# NCU06311 GMP synthase in Neurospora crassa

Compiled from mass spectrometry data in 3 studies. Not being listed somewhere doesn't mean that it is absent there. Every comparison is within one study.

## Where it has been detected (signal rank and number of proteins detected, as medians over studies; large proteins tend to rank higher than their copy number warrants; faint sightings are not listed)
cultured cells — no. 1400 of 3200 (2 studies, 1000 to 1700)
mycelium — no. 1500 of 3600 (1 study)
conidia — no. 2300 of 3600 (1 study)